Homo sapiens MMP24OS (Protein MMP24OS) [A0A0U1RRL7]

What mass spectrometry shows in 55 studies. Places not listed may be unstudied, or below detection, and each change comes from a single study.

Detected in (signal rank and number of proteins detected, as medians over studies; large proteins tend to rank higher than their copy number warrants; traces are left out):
- left ventricle myocardium	no. 630 of 2800 (1 study)
- U-87 MG cells	no. 2200 of 7400 (1 study)
- right atrial appendage	no. 1600 of 3900 (1 study)
- NCI-H2030 cells	no. 2000 of 5000 (1 study)
- iPSC-derived cardiomyocytes	no. 2300 of 6000 (3 studies, 2100 to 6200)
- left ventricle	no. 2500 of 5800 (2 studies, 2000 to 3000)
- colon organoids	no. 2800 of 6800 (1 study)
- kidney cortex	no. 2000 of 3100 (1 study)
- hepatocytes	no. 2300 of 4100 (1 study)
- cultured adipocytes	no. 2800 of 6000 (1 study)
- sperm	no. 2600 of 5000 (3 studies, 1000 to 3100)
- skin fibroblasts	no. 2500 of 4500 (1 study)
- epithelial cells	no. 2000 of 2900 (1 study)
- RCC4 cells	no. 3000 of 6300 (1 study)
- granulosa cells	no. 2700 of 4600 (1 study)
- hepatocyte spheroids	no. 2500 of 3700 (1 study)
- HEK293T cells	no. 3900 of 8600 (3 studies, 3800 to 5300)
- MIA PaCa-2 cells	no. 4100 of 8600 (1 study)
- heart left ventricle	no. 3500 of 5600 (2 studies, 1700 to 5400)
- liver	no. 3800 of 5900 (2 studies, 3100 to 4500)
- HCT116 cells	no. 4200 of 7200 (3 studies, 3900 to 4300)
- HEK293 cells	no. 4200 of 6600 (2 studies, 3300 to 5100)
- SW1463 cells	no. 4800 of 8600 (1 study)
- GAMG cells	no. 4500 of 7400 (1 study)
- DLD-1 cells	no. 5500 of 9300 (2 studies, 5000 to 6100)
- SK-MEL-28 cells	no. 6600 of 11000 (1 study)
- iPSC-derived macrophages	no. 6000 of 9100 (1 study)
- MDA-MB-468 cells	no. 6700 of 11000 (1 study)
- LS180 cells	no. 7200 of 11000 (1 study)

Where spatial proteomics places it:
- mitochondrion	NCI-H1975 cells, NCI-H2009 cells, NCI-H727 cells, HEK293 cells

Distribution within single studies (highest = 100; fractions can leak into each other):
- KARPAS-45 cells 100, MOLT-13 cells 94, Kasumi-10 cells 92, CCRF-CEM cells 90, down to CCRF-HSB-2 cells 16
- adipocytes 100, white adipose tissue 93, stromal vascular fraction 21

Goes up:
- 6 Gy irradiation (48 h) vs untreated, in PBRM1 knockout cells — human 1BR3-hTERT immortalized fibroblasts — 1.9-fold (n=2)
- osteogenic induction for 14 days vs growth medium (day 0), mock control cells — human ASC/TERT1 adipose-derived mesenchymal stem cells carrying an empty vector — 2.7-fold (n=3)
- osteogenic induction for 14 days vs growth medium (day 0), control shRNA cells — human ASC/TERT1 adipose-derived mesenchymal stem cells carrying a control shRNA vector — 2.1-fold (n=3)
- gefitinib-resistant HCC827/GR vs parental HCC827 — human HCC827 lung adenocarcinoma cells — quantified only in GR resistant (n=3)
- auxin-induced UPF1 depletion (24 h) vs DMSO — human HCT116 cells with auxin-inducible degron-tagged UPF1 — 1.6-fold (n=4)
- chronic heat stress 39 °C for 4 days vs 37 °C, wild type — human HEK293T cells — 2.7-fold (n=3)
- chronic heat stress 39 °C for 4 days vs 37 °C, Hsp90α knockout — human HEK293T cells — 2.4-fold (n=3)
- 50 µM mitragynine (24 h) vs DMSO vehicle — human HT-29 colorectal adenocarcinoma cells — 2.2-fold (n=5)
- serum starvation (0.01% FBS, 1 day) vs complete medium — proliferative early-passage human IMR90 lung fibroblasts — 1.5-fold (n=3)
- 8 uM Bortezomib (4 h) vs untreated, proliferative cells — human IMR90 lung fibroblasts — 1.7-fold (n=4)
- activation for 6 h vs unstimulated — human Jurkat T cells — 2.5-fold (n=3)
- activation for 18 h vs unstimulated — human Jurkat T cells — 2-fold (n=3)
- TGF-β1 (10 days) vs untreated — human MCF10A cells — 1.6-fold (n=2)
- doxycycline-induced CDS2 knockout vs DMSO vehicle — human MP41 uveal melanoma cells expressing Cas9 with a doxycycline-inducible CDS2 sgRNA — 1.5-fold (n=3)
- doxycycline-induced CDS2 knockout vs DMSO vehicle — human OMM2.5 uveal melanoma cells expressing Cas9 with a doxycycline-inducible CDS2 sgRNA — 3.8-fold (n=3)
- MEK inhibitor (72 h) vs DMSO — human high-grade serous ovarian cancer cells — 3.5-fold (n=3)
- rosiglitazone vs DMSO (8 days) — in vitro differentiated human SGBS adipocytes — 1.6-fold (n=3)
- 10 µM TBBPS vs DMSO (8 days) — in vitro differentiated human SGBS adipocytes — 1.9-fold (n=4)
- FT671 vs DMSO, undifferentiated — human SH-SY5Y neuroblastoma cells — 6.2-fold (n=3)
- retinoic acid in 10% FBS for 6 days vs undifferentiated — human SH-SY5Y neuroblastoma cells — 4.1-fold (n=3)
- TBXT-inhibiting DARPin D4 vs control DARPin E3_5, both with non-targeting sgRNA — human UM-Chor1 chordoma cells expressing Cas9 — 2.6-fold (n=3)

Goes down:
- ancestral SARS-CoV-2 (7 days) vs not infected — human Calu-3 lung adenocarcinoma cells — 1.3-fold (n=3)
- IFN-γ (48 h) vs no IFN-γ, both with negative control siRNA — human NCI-H1944 lung adenocarcinoma cells — 1.4-fold (n=3)

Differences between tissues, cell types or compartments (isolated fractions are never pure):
- primary adipocytes vs stromal vascular fraction — Homo sapiens — 4.7-fold higher (n=7)
- whole adipose tissue vs stromal vascular fraction — Homo sapiens — 4.5-fold higher (n=7)